Title: Xenopus laevis rpl8.L (60S ribosomal protein L8)

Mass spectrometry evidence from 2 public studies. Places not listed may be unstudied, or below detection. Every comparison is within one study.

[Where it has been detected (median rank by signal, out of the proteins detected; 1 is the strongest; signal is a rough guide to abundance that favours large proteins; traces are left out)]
blastomeres	no. 30 of 100 (1 study)
D11 blastomere	no. 250 of 430 (1 study)

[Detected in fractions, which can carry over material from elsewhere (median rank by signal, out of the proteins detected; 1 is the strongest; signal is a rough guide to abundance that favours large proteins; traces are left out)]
D11 blastomere, aspirated subcellular portion	no. 280 of 1200 (1 study)